# Danio rerio tuba1c (Tubulin alpha chain) [B8A518]

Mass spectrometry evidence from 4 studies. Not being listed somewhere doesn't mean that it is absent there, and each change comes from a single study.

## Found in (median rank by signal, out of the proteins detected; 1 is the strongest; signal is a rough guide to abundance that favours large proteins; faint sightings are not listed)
  tectum and habenula [rank 2 of 720 (1 study)]
  telencephalon [rank 2 of 700 (1 study)]
  medulla oblongata [rank 5 of 580 (1 study)]
  larval trunk [rank 1500 of 5700 (1 study)]
  atrium [rank 3200 of 5300 (1 study)]

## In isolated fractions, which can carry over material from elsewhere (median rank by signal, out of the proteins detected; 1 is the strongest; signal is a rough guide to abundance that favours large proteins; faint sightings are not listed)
  brain, myelin [rank 7 of 480 (1 study)]